**4930430F08Rik – RIKEN cDNA 4930430F08 gene, Mus musculus [A0A1W2P7E2]**

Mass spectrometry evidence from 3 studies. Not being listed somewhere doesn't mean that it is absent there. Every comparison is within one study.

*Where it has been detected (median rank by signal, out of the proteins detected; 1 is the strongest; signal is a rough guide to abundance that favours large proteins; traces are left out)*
  neural progenitor cells | rank 2700 of 6300 (1 study)
  pluripotent stem cells | rank 4200 of 7000 (1 study)
  lung | rank 5800 of 9700 (1 study)